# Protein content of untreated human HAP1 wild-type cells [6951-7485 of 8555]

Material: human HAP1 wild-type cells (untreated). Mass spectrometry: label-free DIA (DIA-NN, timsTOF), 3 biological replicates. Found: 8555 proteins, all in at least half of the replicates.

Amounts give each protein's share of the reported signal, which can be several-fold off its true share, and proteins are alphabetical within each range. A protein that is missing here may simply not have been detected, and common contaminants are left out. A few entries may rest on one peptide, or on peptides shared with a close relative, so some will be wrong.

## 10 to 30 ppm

| gene name | protein name |
| --- | --- |
| AASDH | Beta-alanine-activating enzyme |
| ABHD17A | Alpha/beta hydrolase domain-containing protein 17A |
| ABHD4 | (Lyso)-N-acylphosphatidylethanolamine lipase |
| ABHD5 | 1-acylglycerol-3-phosphate O-acyltransferase ABHD5 |
| ABHD6 | Monoacylglycerol lipase ABHD6 |
| ABITRAM | Protein Abitram |
| ABRAXAS1 | BRCA1-A complex subunit Abraxas 1 |
| ACOX3 | Peroxisomal acyl-coenzyme A oxidase 3 |
| ACVR1B | Activin receptor type-1B |
| ACYP2 | Acylphosphatase-2 |
| ADAP1 | Arf-GAP with dual PH domain-containing protein 1 |
| ADAT2 | tRNA-specific adenosine deaminase 2 |
| ADCK1 | AarF domain-containing protein kinase 1 |
| ADCY6 | Adenylate cyclase type 6 |
| AFF1 | AF4/FMR2 family member 1 |
| AGGF1 | Angiogenic factor with G patch and FHA domains 1 |
| AHCYL2 | Adenosylhomocysteinase 3 |
| AHDC1 | Transcription factor Gibbin |
| ALKBH8 | tRNA (carboxymethyluridine(34)-5-O)-methyltransferase ALKBH8 |
| AMBRA1 | Activating molecule in BECN1-regulated autophagy protein 1 |
| ANGEL1 | Protein angel homolog 1 |
| ANKRD10 | Ankyrin repeat domain-containing protein 10 |
| ANKRD39 | Ankyrin repeat domain-containing protein 39 |
| ANKRD49 | Ankyrin repeat domain-containing protein 49 |
| ANKRD54 | Ankyrin repeat domain-containing protein 54 |
| ANTKMT | Adenine nucleotide translocase lysine N-methyltransferase |
| ANTXR1 | Anthrax toxin receptor 1 |
| AP4B1 | AP-4 complex subunit beta-1 |
| AP5M1 | AP-5 complex subunit mu-1 |
| AP5Z1 | AP-5 complex subunit zeta-1 |
| APBA1 | Amyloid-beta A4 precursor protein-binding family A member 1 |
| APBB2 | Amyloid beta precursor protein binding family B member 2 |
| APEX2 | DNA-(apurinic or apyrimidinic site) endonuclease 2 |
| ARHGEF6 | Rho guanine nucleotide exchange factor 6 |
| ARID4A | AT-rich interactive domain-containing protein 4A |
| ARSA | Arylsulfatase A |
| ASAP2 | Arf-GAP with SH3 domain, ANK repeat and PH domain-containing protein 2 |
| ATF6B | Cyclic AMP-dependent transcription factor ATF-6 beta |
| ATF7 | Cyclic AMP-dependent transcription factor ATF-7 |
| ATP11A | Phospholipid-transporting ATPase IH |
| ATP2A3 | Sarcoplasmic/endoplasmic reticulum calcium ATPase 3 |
| AZI2 | 5-azacytidine-induced protein 2 |
| B3GLCT | Beta-1,3-glucosyltransferase |
| B3GNT2 | N-acetyllactosaminide beta-1,3-N-acetylglucosaminyltransferase 2 |
| B4GALT3 | Beta-1,4-galactosyltransferase 3 |
| B4GALT7 | Beta-1,4-galactosyltransferase 7 |
| BAHD1 | Bromo adjacent homology domain-containing 1 protein |
| BBS1 | BBSome complex member BBS1 |
| BCL11A | BCL11 transcription factor A |
| BCL2L2 | Bcl-2-like protein 2 |
| BET1 | BET1 homolog |
| BLTP2 | Bridge-like lipid transfer protein family member 2 |
| BOLA3 | BolA-like protein 3 |
| BRCA2 | Breast cancer type 2 susceptibility protein |
| BRMS1L | Breast cancer metastasis-suppressor 1-like protein |
| BTN3A3 | Butyrophilin subfamily 3 member A3 |
| C2orf69 | Mitochondrial protein C2orf69 |
| C6orf89 | Bombesin receptor-activated protein C6orf89 |
| C7orf25 | UPF0415 protein C7orf25 |
| CA5B | Carbonic anhydrase 5B, mitochondrial |
| CACUL1 | CDK2-associated and cullin domain-containing protein 1 |
| CALCOCO1 | Calcium-binding and coiled-coil domain-containing protein 1 |
| CAMKMT | Calmodulin-lysine N-methyltransferase |
| CAPN15 | Calpain-15 |
| CASTOR1 | Cytosolic arginine sensor for mTORC1 subunit 1 |
| CCDC174 | Coiled-coil domain-containing protein 174 |
| CCDC18 | Coiled-coil domain-containing protein 18 |
| CCDC186 | Coiled-coil domain-containing protein 186 |
| CCDC77 | Coiled-coil domain-containing protein 77 |
| CCM2 | Cerebral cavernous malformations 2 protein |
| CD200 | OX-2 membrane glycoprotein |
| CDC25B | M-phase inducer phosphatase 2 |
| CDCA4 | Cell division cycle-associated protein 4 |
| CDH10 | Cadherin-10 |
| CDKN2D | Cyclin-dependent kinase 4 inhibitor D |
| CENPL | Centromere protein L |
| CENPN | Centromere protein N |
| CENPO | Centromere protein O |
| CENPQ | Centromere protein Q |
| CEP104 | Centrosomal protein of 104 kDa |
| CEP120 | Centrosomal protein of 120 kDa |
| CEP68 | Centrosomal protein of 68 kDa |
| CERCAM | Inactive glycosyltransferase 25 family member 3 |
| CERS4 | Ceramide synthase 4 |
| CGNL1 | Cingulin-like protein 1 |
| CHCHD7 | Coiled-coil-helix-coiled-coil-helix domain-containing protein 7 |
| CHD6 | Chromodomain-helicase-DNA-binding protein 6 |
| CHPF2 | Chondroitin sulfate glucuronyltransferase |
| CHTF8 | Chromosome transmission fidelity protein 8 homolog |
| CLDN1 | Claudin-1 |
| CLK4 | Dual specificity protein kinase CLK4 |
| CLSTN1 | Calsyntenin-1 |
| CLUAP1 | Clusterin-associated protein 1 |
| CLYBL | Citramalyl-CoA lyase, mitochondrial |
| COBL | Protein cordon-bleu |
| COMMD7 | COMM domain-containing protein 7 |
| COX6A1 | Cytochrome c oxidase subunit 6A1, mitochondrial |
| CPAP | Centrosomal P4.1-associated protein |
| CRADD | Death domain-containing protein CRADD |
| CRAMP1 | Protein cramped-like |
| CRIP2 | Cysteine-rich protein 2 |
| CROT | Peroxisomal carnitine O-octanoyltransferase |
| CRTC2 | CREB-regulated transcription coactivator 2 |
| CRYBG3 | Very large A-kinase anchor protein |
| CSPP1 | Centrosome and spindle pole-associated protein 1 |
| CYHR1 | Cysteine and histidine-rich protein 1 |
| CYREN | Cell cycle regulator of non-homologous end joining |
| CYTH1 | Cytohesin-1 |
| DAPK3 | Death-associated protein kinase 3 |
| DCUN1D4 | DCN1-like protein 4 |
| DENND2B | DENN domain-containing protein 2B |
| DENND5A | DENN domain-containing protein 5A |
| DEPDC5 | GATOR1 complex protein DEPDC5 |
| DGKH | Diacylglycerol kinase eta |
| DHRSX | Polyprenol dehydrogenase |
| DLX6 | Homeobox protein DLX-6 |
| DNAJA4 | DnaJ homolog subfamily A member 4 |
| DNAJB5 | DnaJ homolog subfamily B member 5 |
| DNAJC14 | DnaJ homolog subfamily C member 14 |
| DNM1 | Dynamin-1 |
| DOCK5 | Dedicator of cytokinesis protein 5 |
| DOT1L | Histone-lysine N-methyltransferase, H3 lysine-79 specific |
| DPF3 | Zinc finger protein DPF3 |
| DRAM2 | DNA damage-regulated autophagy modulator protein 2 |
| DTNB | Dystrobrevin beta |
| DUSP11 | RNA/RNP complex-1-interacting phosphatase |
| DUSP7 | Dual specificity protein phosphatase 7 |
| E2F3 | Transcription factor E2F3 |
| E2F6 | Transcription factor E2F6 |
| E4F1 | Transcription factor E4F1 |
| EAF1 | ELL-associated factor 1 |
| EEF1AKMT1 | EEF1A lysine methyltransferase 1 |
| EEIG2 | EEIG family member 2 |
| EFNA5 | Ephrin-A5 |
| EHD2 | EH domain-containing protein 2 |
| EIF4EBP2 | Eukaryotic translation initiation factor 4E-binding protein 2 |
| ELF4 | ETS-related transcription factor Elf-4 |
| ELOF1 | Transcription elongation factor 1 homolog |
| EME1 | Structure-specific endonuclease subunit EME1 |
| ENKD1 | Enkurin domain-containing protein 1 |
| EOLA1/EOLA2 | Protein EOLA1 |
| EPG5 | Ectopic P granules protein 5 homolog |
| EPHA3 | Ephrin type-A receptor 3 |
| ERICH5 | Glutamate-rich protein 5 |
| ETV3 | ETS translocation variant 3 |
| EVI5L | EVI5-like protein |
| EXOC6B | Exocyst complex component 6B |
| EZH1 | Histone-lysine N-methyltransferase EZH1 |
| F8A1 | 40-kDa huntingtin-associated protein |
| FA2H | Fatty acid 2-hydroxylase |
| FAAP24 | Fanconi anemia core complex-associated protein 24 |
| FAM107B | Protein FAM107B |
| FAM161A | Protein FAM161A |
| FAM204A | Protein FAM204A |
| FAM210A | Protein FAM210A |
| FAM219A | Protein FAM219A |
| FAM219B | Protein FAM219B |
| FAM89B | Leucine repeat adapter protein 25 |
| FANCA | Fanconi anemia group A protein |
| FANCE | Fanconi anemia group E protein |
| FANCG | Fanconi anemia group G protein |
| FANCM | Fanconi anemia group M protein |
| FBH1 | F-box DNA helicase 1 |
| FBXL16 | F-box/LRR-repeat protein 16 |
| FBXL3 | F-box/LRR-repeat protein 3 |
| FBXW5 | F-box/WD repeat-containing protein 5 |
| FCSK | L-fucose kinase |
| FGD4 | FYVE, RhoGEF and PH domain-containing protein 4 |
| FGFR2 | Fibroblast growth factor receptor 2 |
| FGFR4 | Fibroblast growth factor receptor 4 |
| FGFRL1 | Fibroblast growth factor receptor-like 1 |
| FHIP1B | FHF complex subunit HOOK-interacting protein 1B |
| FHIP2A | FHF complex subunit HOOK interacting protein 2A |
| FLT4 | Vascular endothelial growth factor receptor 3 |
| FMNL3 | Formin-like protein 3 |
| FNDC3B | Fibronectin type III domain-containing protein 3B |
| FOXC1 | Forkhead box protein C1 |
| FYN | Tyrosine-protein kinase Fyn |
| GALNS | N-acetylgalactosamine-6-sulfatase |
| GAP43 | Neuromodulin |
| GARRE1 | Granule associated Rac and RHOG effector protein 1 |
| GASK1B | Golgi-associated kinase 1B |
| GATAD1 | GATA zinc finger domain-containing protein 1 |
| GFOD2 | Glucose-fructose oxidoreductase domain-containing protein 2 |
| GLI3 | Transcriptional activator GLI3 |
| GLUD2 | Glutamate dehydrogenase 2, mitochondrial |
| GMIP | GEM-interacting protein |
| GON4L | GON-4-like protein |
| GORASP1 | Golgi reassembly-stacking protein 1 |
| GPATCH2 | G patch domain-containing protein 2 |
| GPC2 | Glypican-2 |
| GPN2 | GPN-loop GTPase 2 |
| GPSM2 | G-protein-signaling modulator 2 |
| GRAMD4 | GRAM domain-containing protein 4 |
| GTF2H2C | General transcription factor IIH subunit 2-like protein |
| GTF2H5 | General transcription factor IIH subunit 5 |
| GTF3A | Transcription factor IIIA |
| H2BC11 | Histone H2B type 1-J |
| HACD1 | Very-long-chain (3R)-3-hydroxyacyl-CoA dehydratase 1 |
| HCFC2 | Host cell factor 2 |
| HERPUD2 | Homocysteine-responsive endoplasmic reticulum-resident ubiquitin-like domain member 2 protein |
| HLA-E | HLA class I histocompatibility antigen, alpha chain E |
| HOMEZ | Homeobox and leucine zipper protein Homez |
| HOOK2 | Protein Hook homolog 2 |
| HPS4 | BLOC-3 complex member HPS4 |
| HSCB | Iron-sulfur cluster co-chaperone protein HscB |
| HSP90AB4P | Putative heat shock protein HSP 90-beta 4 |
| HVCN1 | Voltage-gated hydrogen channel 1 |
| ID3 | DNA-binding protein inhibitor ID-3 |
| IFT52 | Intraflagellar transport protein 52 homolog |
| IFT80 | Intraflagellar transport protein 80 homolog |
| IL1RAP | Interleukin-1 receptor accessory protein |
| ING2 | Inhibitor of growth protein 2 |
| INIP | SOSS complex subunit C |
| INO80B | INO80 complex subunit B |
| IPP | Actin-binding protein IPP |
| IRAK4 | Interleukin-1 receptor-associated kinase 4 |
| ITFG2 | KICSTOR complex protein ITFG2 |
| ITPKC | Inositol-trisphosphate 3-kinase C |
| JMJD1C | Probable JmjC domain-containing histone demethylation protein 2C |
| KBTBD7 | Kelch repeat and BTB domain-containing protein 7 |
| KDM4D | Lysine-specific demethylase 4D |
| KIAA1191 | Putative monooxygenase p33MONOX |
| KIAA1549 | UPF0606 protein KIAA1549 |
| KIAA1586 | E3 SUMO-protein ligase KIAA1586 |
| KIZ | Centrosomal protein kizuna |
| KLHL17 | Kelch-like protein 17 |
| KMT5C | Histone-lysine N-methyltransferase KMT5C |
| L1RE1 | LINE-1 retrotransposable element ORF1 protein |
| LANCL3 | LanC-like protein 3 |
| LARP1B | La-related protein 1B |
| LDB2 | LIM domain-binding protein 2 |
| LEPROTL1 | Leptin receptor overlapping transcript-like 1 |
| LGALS3 | Galectin-3 |
| LIMK1 | LIM domain kinase 1 |
| LINGO1 | Leucine-rich repeat and immunoglobulin-like domain-containing nogo receptor-interacting protein 1 |
| LIPT2 | Octanoyl-[acyl-carrier-protein]:protein N-octanoyltransferase LIPT2, mitochondrial |
| LMBR1 | Limb region 1 protein homolog |
| LMCD1 | LIM and cysteine-rich domains protein 1 |
| LPCAT4 | Lysophospholipid acyltransferase LPCAT4 |
| LPGAT1 | Acyl-CoA:lysophosphatidylglycerol acyltransferase 1 |
| LPIN3 | Phosphatidate phosphatase LPIN3 |
| LRFN1 | Leucine-rich repeat and fibronectin type III domain-containing protein 1 |
| LRFN3 | Leucine-rich repeat and fibronectin type-III domain-containing protein 3 |
| LRP6 | Low-density lipoprotein receptor-related protein 6 |
| LRR1 | Leucine-rich repeat protein 1 |
| LRRC28 | Leucine-rich repeat-containing protein 28 |
| LSM5 | U6 snRNA-associated Sm-like protein LSm5 |
| LTBP4 | Latent-transforming growth factor beta-binding protein 4 |
| LTO1 | Protein LTO1 homolog |
| LYZ | Lysozyme C |
| MADD | MAP kinase-activating death domain protein |
| MAGI1 | Membrane-associated guanylate kinase, WW and PDZ domain-containing protein 1 |
| MAGI3 | Membrane-associated guanylate kinase, WW and PDZ domain-containing protein 3 |
| MAST3 | Microtubule-associated serine/threonine-protein kinase 3 |
| MCPH1 | Microcephalin |
| MEGF9 | Multiple epidermal growth factor-like domains protein 9 |
| MERTK | Tyrosine-protein kinase Mer |
| METTL25 | Probable methyltransferase-like protein 25 |
| MICOS13 | MICOS complex subunit MIC13 |
| MINK1 | Misshapen-like kinase 1 |
| MKNK2 | MAP kinase-interacting serine/threonine-protein kinase 2 |
| MLXIP | MLX-interacting protein |
| MNX1 | Motor neuron and pancreas homeobox protein 1 |
| MOB3A | MOB kinase activator 3A |
| MON1B | Vacuolar fusion protein MON1 homolog B |
| MORC4 | MORC family CW-type zinc finger protein 4 |
| MPHOSPH9 | M-phase phosphoprotein 9 |
| MRPL33 | Large ribosomal subunit protein bL33m |
| MRPS14 | Small ribosomal subunit protein uS14m |
| MT-CO1 | Cytochrome c oxidase subunit 1 |
| MTERF4 | Transcription termination factor 4, mitochondrial |
| MTIF3 | Translation initiation factor IF-3, mitochondrial |
| MTMR8 | Phosphatidylinositol-3,5-bisphosphate 3-phosphatase MTMR8 |
| MTRF1L | Peptide chain release factor 1-like, mitochondrial |
| MTUS1 | Microtubule-associated tumor suppressor 1 |
| MUS81 | Structure-specific endonuclease subunit MUS81 |
| MYORG | Myogenesis-regulating glycosidase |
| NABP1 | SOSS complex subunit B2 |
| NBR1 | Next to BRCA1 gene 1 protein |
| NCOA1 | Nuclear receptor coactivator 1 |
| NDST1 | Bifunctional heparan sulfate N-deacetylase/N-sulfotransferase 1 |
| NEK3 | Serine/threonine-protein kinase Nek3 |
| NFATC3 | Nuclear factor of activated T-cells, cytoplasmic 3 |
| NFATC4 | Nuclear factor of activated T-cells, cytoplasmic 4 |
| NFE2L1 | Endoplasmic reticulum membrane sensor NFE2L1 |
| NFYA | Nuclear transcription factor Y subunit alpha |
| NIN | Ninein |
| NRN1 | Neuritin |
| NUDT18 | 8-oxo-dGDP phosphatase NUDT18 |
| OGFOD3 | 2-oxoglutarate and iron-dependent oxygenase domain-containing protein 3 |
| OPHN1 | Oligophrenin-1 |
| OPTN | Optineurin |
| ORMDL1 | ORM1-like protein 1 |
| OTUB2 | Ubiquitin thioesterase OTUB2 |
| PACS2 | Phosphofurin acidic cluster sorting protein 2 |
| PAX2 | Paired box protein Pax-2 |
| PCBP4 | Poly(rC)-binding protein 4 |
| PCDH9 | Protocadherin-9 |
| PCGF5 | Polycomb group RING finger protein 5 |
| PCMTD2 | Protein-L-isoaspartate O-methyltransferase domain-containing protein 2 |
| PCSK6 | Proprotein convertase subtilisin/kexin type 6 |
| PDE4DIP | Myomegalin |
| PDGFRA | Platelet-derived growth factor receptor alpha |
| PDK2 | [Pyruvate dehydrogenase (acetyl-transferring)] kinase isozyme 2, mitochondrial |
| PDSS1 | All trans-polyprenyl-diphosphate synthase PDSS1 |
| PEX12 | Peroxisome assembly protein 12 |
| PEX13 | Peroxisomal membrane protein PEX13 |
| PEX2 | Peroxisome biogenesis factor 2 |
| PEX26 | Peroxisome assembly protein 26 |
| PFKFB2 | 6-phosphofructo-2-kinase/fructose-2,6-bisphosphatase 2 |
| PHACTR2 | Phosphatase and actin regulator 2 |
| PHC1 | Polyhomeotic-like protein 1 |
| PHF21A | PHD finger protein 21A |
| PHLPP2 | PH domain leucine-rich repeat-containing protein phosphatase 2 |
| PIF1 | ATP-dependent DNA helicase PIF1 |
| PIGN | GPI ethanolamine phosphate transferase 1 |
| PIGX | GPI alpha-1,4-mannosyltransferase I, stabilizing subunit |
| PIK3AP1 | Phosphoinositide 3-kinase adapter protein 1 |
| PIK3CD | Phosphatidylinositol 4,5-bisphosphate 3-kinase catalytic subunit delta isoform |
| PITPNC1 | Cytoplasmic phosphatidylinositol transfer protein 1 |
| PITPNM1 | Membrane-associated phosphatidylinositol transfer protein 1 |
| PLCD3 | 1-phosphatidylinositol 4,5-bisphosphate phosphodiesterase delta-3 |
| PLPP1 | Phospholipid phosphatase 1 |
| PMS2P11 | Putative postmeiotic segregation increased 2-like protein 11 |
| PNMA6A | Paraneoplastic antigen-like protein 6A |
| POC1A | POC1 centriolar protein homolog A |
| POLR1H | DNA-directed RNA polymerase I subunit RPA12 |
| POP5 | Ribonuclease P/MRP protein subunit POP5 |
| PPIP5K1 | Inositol hexakisphosphate and diphosphoinositol-pentakisphosphate kinase 1 |
| PPP1R11 | E3 ubiquitin-protein ligase PPP1R11 |
| PPP1R13L | RelA-associated inhibitor |
| PPP1R14A | Protein phosphatase 1 regulatory subunit 14A |
| PPP1R21 | Protein phosphatase 1 regulatory subunit 21 |
| PPP2R3A | Serine/threonine-protein phosphatase 2A regulatory subunit B'' subunit alpha |
| PPP2R5A | Serine/threonine-protein phosphatase 2A 56 kDa regulatory subunit alpha isoform |
| PRDM10 | PR domain zinc finger protein 10 |
| PRKAB2 | 5'-AMP-activated protein kinase subunit beta-2 |
| PRPF18 | Pre-mRNA-splicing factor 18 |
| PRR3 | Proline-rich protein 3 |
| PSD3 | PH and SEC7 domain-containing protein 3 |
| PTCD2 | Pentatricopeptide repeat-containing protein 2, mitochondrial |
| PTPN18 | Tyrosine-protein phosphatase non-receptor type 18 |
| PTPRK | Receptor-type tyrosine-protein phosphatase kappa |
| PUS7L | Pseudouridylate synthase PUS7L |
| PWWP2B | PWWP domain-containing protein 2B |
| PYCARD | Apoptosis-associated speck-like protein containing a CARD |
| R3HDM2 | R3H domain-containing protein 2 |
| RAB11FIP2 | Rab11 family-interacting protein 2 |
| RAB30 | Ras-related protein Rab-30 |
| RAB39A | Ras-related protein Rab-39A |
| RAB43 | Ras-related protein Rab-43 |
| RAB6D/RAB6C | Ras-related protein Rab-6D |
| RAD51AP1 | RAD51-associated protein 1 |
| RAPGEF2 | Rap guanine nucleotide exchange factor 2 |
| RBL1 | Retinoblastoma-like protein 1 |
| RBM23 | Probable RNA-binding protein 23 |
| RCBTB1 | RCC1 and BTB domain-containing protein 1 |
| REEP1 | Receptor expression-enhancing protein 1 |
| RESF1 | Retroelement silencing factor 1 |
| RETREG2 | Reticulophagy regulator 2 |
| RFX5 | DNA-binding protein RFX5 |
| RFXAP | Regulatory factor X-associated protein |
| RHOC | Rho-related GTP-binding protein RhoC |
| RIC8B | Chaperone Ric-8B |
| RIMKLB | Beta-citrylglutamate synthase B |
| RINT1 | RAD50-interacting protein 1 |
| RIPK2 | Receptor-interacting serine/threonine-protein kinase 2 |
| RNF121 | E3 ubiquitin ligase RNF121 |
| RNF130 | E3 ubiquitin-protein ligase RNF130 |
| RNF146 | E3 ubiquitin-protein ligase RNF146 |
| RNF170 | E3 ubiquitin-protein ligase RNF170 |
| RNF216 | E3 ubiquitin-protein ligase RNF216 |
| RNF41 | E3 ubiquitin-protein ligase NRDP1 |
| RNFT2 | E3 ubiquitin-protein ligase RNFT2 |
| RPP14 | Ribonuclease P protein subunit p14 |
| RPS6KC1 | Ribosomal protein S6 kinase delta-1 |
| RRAGD | Ras-related GTP-binding protein D |
| RTEL1 | Regulator of telomere elongation helicase 1 |
| RUSC1 | AP-4 complex accessory subunit RUSC1 |
| RWDD2B | RWD domain-containing protein 2B |
| SCAP | Sterol regulatory element-binding protein cleavage-activating protein |
| SCD5 | Stearoyl-CoA desaturase 5 |
| SCRN2 | Secernin-2 |
| SCYL3 | Protein-associating with the carboxyl-terminal domain of ezrin |
| SEC11C | Signal peptidase complex catalytic subunit SEC11C |
| SECISBP2L | Selenocysteine insertion sequence-binding protein 2-like |
| SEMA3A | Semaphorin-3A |
| SESN1 | Sestrin-1 |
| SETD1B | Histone-lysine N-methyltransferase SETD1B |
| SGK3 | Serine/threonine-protein kinase Sgk3 |
| SGSM3 | Small G protein signaling modulator 3 |
| SH3BGRL2 | SH3 domain-binding glutamic acid-rich-like protein 2 |
| SHARPIN | Sharpin |
| SHROOM4 | Protein Shroom4 |
| SIK2 | Serine/threonine-protein kinase SIK2 |
| SIKE1 | Suppressor of IKBKE 1 |
| SIRT7 | NAD-dependent protein deacetylase sirtuin-7 |
| SIX4 | Homeobox protein SIX4 |
| SLC15A4 | Solute carrier family 15 member 4 |
| SLC23A2 | Solute carrier family 23 member 2 |
| SLC25A40 | Mitochondrial glutathione transporter SLC25A40 |
| SLC25A44 | Solute carrier family 25 member 44 |
| SLC25A46 | Mitochondrial outer membrane protein SLC25A46 |
| SLC26A6 | Solute carrier family 26 member 6 |
| SLC29A2 | Equilibrative nucleoside transporter 2 |
| SLC2A6 | Solute carrier family 2, facilitated glucose transporter member 6 |
| SLC30A5 | Proton-coupled zinc antiporter SLC30A5 |
| SLC30A6 | Zinc transporter 6 |
| SLC38A10 | Solute carrier family 38 member 10 |
| SLC39A1 | Zinc transporter ZIP1 |
| SLC46A1 | Proton-coupled folate transporter |
| SLC66A3 | Solute carrier family 66 member 3 |
| SLCO4A1 | Solute carrier organic anion transporter family member 4A1 |
| SLX4 | Structure-specific endonuclease subunit SLX4 |
| SMO | Protein smoothened |
| SMURF2 | E3 ubiquitin-protein ligase SMURF2 |
| SNX13 | Sorting nexin-13 |
| SNX24 | Sorting nexin-24 |
| SOX13 | Transcription factor SOX-13 |
| SP100 | Nuclear autoantigen Sp-100 |
| SP110 | Sp110 nuclear body protein |
| SPAG1 | Sperm-associated antigen 1 |
| SPHK2 | Sphingosine kinase 2 |
| SPICE1 | Spindle and centriole-associated protein 1 |
| SPINT2 | Kunitz-type protease inhibitor 2 |
| SSX2IP | Afadin- and alpha-actinin-binding protein |
| STARD4 | StAR-related lipid transfer protein 4 |
| STAT6 | Signal transducer and activator of transcription 6 |
| STN1 | CST complex subunit STN1 |
| STOML1 | Stomatin-like protein 1 |
| STRIP2 | Striatin-interacting protein 2 |
| SUSD5 | Sushi domain-containing protein 5 |
| SYN3 | Synapsin-3 |
| SYNJ2 | Synaptojanin-2 |
| SYNM | Synemin |
| SYVN1 | E3 ubiquitin-protein ligase synoviolin |
| TACC2 | Transforming acidic coiled-coil-containing protein 2 |
| TAF1A | TATA box-binding protein-associated factor RNA polymerase I subunit A |
| TAF1B | TATA box-binding protein-associated factor RNA polymerase I subunit B |
| TATDN2 | 3'-5' RNA nuclease TATDN2 |
| TBC1D20 | TBC1 domain family member 20 |
| TBC1D25 | TBC1 domain family member 25 |
| TBC1D31 | TBC1 domain family member 31 |
| TBC1D8B | TBC1 domain family member 8B |
| TCF4 | Transcription factor 4 |
| TCF7L1 | Transcription factor 7-like 1 |
| TENT2 | Poly(A) RNA polymerase GLD2 |
| TERF1 | Telomeric repeat-binding factor 1 |
| TGFB1I1 | Transforming growth factor beta-1-induced transcript 1 protein |
| THEMIS2 | Protein THEMIS2 |
| THTPA | Thiamine-triphosphatase |
| TIGD2 | Tigger transposable element-derived protein 2 |
| TINF2 | TERF1-interacting nuclear factor 2 |
| TMEM101 | Transmembrane protein 101 |
| TMEM126B | Complex I assembly factor TMEM126B, mitochondrial |
| TMEM128 | Transmembrane protein 128 |
| TMEM147 | BOS complex subunit TMEM147 |
| TMEM164 | Transmembrane protein 164 |
| TMEM186 | Transmembrane protein 186 |
| TMEM50A | Transmembrane protein 50A |
| TMT1B | Thiol S-methyltransferase TMT1B |
| TNFRSF10B | Tumor necrosis factor receptor superfamily member 10B |
| TOP1MT | DNA topoisomerase I, mitochondrial |
| TP73 | Tumor protein p73 |
| TRAF3 | TNF receptor-associated factor 3 |
| TRAF7 | E3 ubiquitin-protein ligase TRAF7 |
| TRAPPC14 | Trafficking protein particle complex subunit 14 |
| TRIM35 | E3 ubiquitin-protein ligase TRIM35 |
| TRIM36 | E3 ubiquitin-protein ligase TRIM36 |
| TRIM4 | E3 ubiquitin-protein ligase TRIM4 |
| TRIM41 | E3 ubiquitin-protein ligase TRIM41 |
| TRMT44 | Probable tRNA (uracil-O(2)-)-methyltransferase |
| TRNAU1AP | tRNA selenocysteine 1-associated protein 1 |
| TROAP | Tastin |
| TRPC4AP | Short transient receptor potential channel 4-associated protein |
| TSC1 | Hamartin |
| TSPAN9 | Tetraspanin-9 |
| TSTD2 | Thiosulfate sulfurtransferase/rhodanese-like domain-containing protein 2 |
| TTBK2 | Tau-tubulin kinase 2 |
| TTC14 | Tetratricopeptide repeat protein 14 |
| TTPAL | Alpha-tocopherol transfer protein-like |
| TUB | Tubby protein homolog |
| TUBAL3 | Tubulin alpha chain-like 3 |
| TULP3 | Tubby-related protein 3 |
| TYRO3 | Tyrosine-protein kinase receptor TYRO3 |
| UBE2W | Ubiquitin-conjugating enzyme E2 W |
| UBE3B | Ubiquitin-protein ligase E3B |
| UBN1 | Ubinuclein-1 |
| USE1 | Vesicle transport protein USE1 |
| USP18 | Ubl carboxyl-terminal hydrolase 18 |
| USP25 | Ubiquitin carboxyl-terminal hydrolase 25 |
| USP30 | Ubiquitin carboxyl-terminal hydrolase 30 |
| USP33 | Ubiquitin carboxyl-terminal hydrolase 33 |
| USP38 | Ubiquitin carboxyl-terminal hydrolase 38 |
| UST | Uronyl 2-sulfotransferase |
| UTF1 | Undifferentiated embryonic cell transcription factor 1 |
| VMA12 | Vacuolar ATPase assembly protein VMA12 |
| WASHC2C | WASH complex subunit 2C |
| WDFY2 | WD repeat and FYVE domain-containing protein 2 |
| WDR17 | WD repeat-containing protein 17 |
| WDR19 | WD repeat-containing protein 19 |
| WHR1 | Winged helix repair factor 1 |
| WWC3 | Protein WWC3 |
| XK | Endoplasmic reticulum membrane adapter protein XK |
| XPR1 | Solute carrier family 53 member 1 |
| XYLT2 | Xylosyltransferase 2 |
| YAE1 | Protein YAE1 homolog |
| YBEY | Endoribonuclease YbeY |
| YY1AP1 | YY1-associated protein 1 |
| ZBTB7A | Zinc finger and BTB domain-containing protein 7A |
| ZC3H10 | Zinc finger CCCH domain-containing protein 10 |
| ZDHHC17 | Palmitoyltransferase ZDHHC17 |
| ZER1 | Protein zer-1 homolog |
| ZFHX4 | Zinc finger homeobox protein 4 |
| ZFP64 | Zinc finger protein 64 |
| ZKSCAN8 | Zinc finger protein with KRAB and SCAN domains 8 |
| ZMYM6 | Zinc finger MYM-type protein 6 |
| ZNF100 | Zinc finger protein 100 |
| ZNF107 | Zinc finger protein 107 |
| ZNF114 | Zinc finger protein 114 |
| ZNF131 | Zinc finger protein 131 |
| ZNF142 | Zinc finger protein 142 |
| ZNF184 | Zinc finger protein 184 |
| ZNF268 | Zinc finger protein 268 |
| ZNF3 | Zinc finger protein 3 |
| ZNF589 | Zinc finger protein 589 |
| ZNF616 | Zinc finger protein 616 |
| ZNF654 | Zinc finger protein 654 |
| ZNF664 | Zinc finger protein 664 |
| ZNF670 | Zinc finger protein 670 |
| ZNF865 | Zinc finger protein 865 |
| ZRSR2 | U2 small nuclear ribonucleoprotein auxiliary factor 35 kDa subunit-related protein 2 |
| ZSCAN25 | Zinc finger and SCAN domain-containing protein 25 |
| ZSWIM8 | Zinc finger SWIM domain-containing protein 8 |